PSA1 (Mannose-1-phosphate guanyltransferase), Saccharomyces cerevisiae [P41940]

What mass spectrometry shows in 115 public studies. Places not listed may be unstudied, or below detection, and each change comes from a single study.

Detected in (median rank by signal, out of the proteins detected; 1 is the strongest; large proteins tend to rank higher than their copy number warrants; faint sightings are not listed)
- cultured cells [rank 100 of 2800 (97 studies, middle half 79 to 140)]
- colonies [rank 120 of 2500 (1 study)]
- meiotic cells [rank 140 of 2600 (1 study)]
- yeast bread (Triticum aestivum with Saccharomyces cerevisiae) [rank 410 of 1400 (1 study)]

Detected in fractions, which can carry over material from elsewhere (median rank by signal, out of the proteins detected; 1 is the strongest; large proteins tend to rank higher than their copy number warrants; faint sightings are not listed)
- cultured cells, nucleus [rank 71 of 3300 (1 study)]
- cultured cells, soluble fraction [rank 60 of 2200 (4 studies, 26 to 100)]
- cultured cells, cytosol [rank 120 of 2600 (1 study)]
- cultured cells, insoluble fraction [rank 160 of 3000 (2 studies, 140 to 190)]
- cultured cells, monosome fraction F1 [rank 100 of 1000 (1 study)]
- cultured cells, polysome fraction F2 (disomes) [rank 100 of 920 (1 study)]
- cultured cells, 12,000 g pellet [rank 240 of 3600 (1 study)]
- cultured cells, polysome fraction F3 [rank 120 of 840 (1 study)]
- cultured cells, 24,000 g pellet [rank 240 of 3400 (1 study)]
- cultured cells, heavy polysome fraction F5 [rank 120 of 680 (1 study)]
- cultured cells, 6,000 g pellet [rank 300 of 4000 (1 study)]
- cultured cells, polysome fraction F4 [rank 140 of 810 (1 study)]
- cultured cells, 1,000 g pellet [rank 330 of 3900 (1 study)]
- cultured cells, chromatin [rank 360 of 4300 (2 studies, 180 to 530)]
- cultured cells, ribosomes [rank 240 of 1900 (1 study)]
- cultured cells, 3,000 g pellet [rank 350 of 3900 (1 study)]
- cultured cells, 78,000 g pellet [rank 370 of 2800 (1 study)]
- cultured cells, vacuoles [rank 300 of 1600 (4 studies, 280 to 350)]
- cultured cells, mitochondria [rank 550 of 2900 (4 studies, 300 to 620)]

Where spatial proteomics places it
- cytosol [yeast cells]

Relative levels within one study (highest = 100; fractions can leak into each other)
- fractions of cultured cells: whole 100, crude membranes 13, carbonate-washed membranes 5, ER membranes, Rtn1 immunoisolation 4
- fractions of cultured cells: cytosol 100, 1,000 g pellet 25, 6,000 g pellet 23, 12,000 g pellet 23, down to 78,000 g pellet 10

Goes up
- 46 °C for 10 min vs 25 °C [soluble fraction of Saccharomyces cerevisiae cultures]: 1.6× (n=3)
- nitrogen limitation (C/N 30) vs carbon limitation [Saccharomyces cerevisiae chemostat cultures at dilution rate 0.2 per hour]: 2.5× (n=2)
- nitrogen limitation (C/N 50) vs carbon limitation [Saccharomyces cerevisiae chemostat cultures at dilution rate 0.2 per hour]: 3.7× (n=2)
- nitrogen limitation (C/N 115) vs carbon limitation [Saccharomyces cerevisiae chemostat cultures at dilution rate 0.2 per hour]: 4.5× (n=2)
- Zeocin vs untreated, in wild-type cells [chromatin fraction of alpha-factor G1-arrested Saccharomyces cerevisiae cells]: 1.3× (n=3)
- Hsf1 depletion with Msn2/Msn4 deletion vs wild type, at 37 °C for 60 min [Saccharomyces cerevisiae cells]: 1.8× (n=3)
- desiccated and rehydrated soluble fraction vs total lysate [clarified lysate of Saccharomyces cerevisiae BY4742 cells from log-phase culture]: 1.6× (n=3)

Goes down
- 37 °C for 60 min vs 25 °C, wild type [Saccharomyces cerevisiae cells]: 1.6× (n=3)
- 0.45 mM H2O2 (15 min) vs untreated, monosome fraction [sucrose gradient fractions of formaldehyde-crosslinked cytoplasmic extracts from Saccharomyces cerevisiae BY4741 cells]: 1.6× (n=4)

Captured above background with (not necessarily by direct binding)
- wild-type uS5-FTP pull-down vs FTP alone [FTP affinity purifications from Saccharomyces cerevisiae cells]: 5.3× (n=4)

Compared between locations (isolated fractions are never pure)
- pellet vs supernatant fraction, unstressed [high-speed sedimentation fractions of cross-linked lysate of Saccharomyces cerevisiae cells expressing Myc-tagged Tpk3]: 12× lower (n=3)
- Elo3-isolated ER membranes vs whole cell lysate [Saccharomyces cerevisiae cells expressing Elo3 bait grown in SCD complete medium]: 8.1× lower (n=3)
- Rtn1-isolated ER membranes vs whole cell lysate [Saccharomyces cerevisiae cells expressing Rtn1 bait grown in SCD complete medium]: 5.6× lower (n=3)

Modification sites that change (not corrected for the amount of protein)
- S349 phosphorylation (P41940): 8 days of starvation vs exponential growth, both untreated [Saccharomyces cerevisiae cells grown in SD medium]: quantified only in day 8 untreated (n=3)
- S349 phosphorylation (P41940): starvation vs exponential growth [Saccharomyces cerevisiae BY4741 cells]: 12× higher (n=2)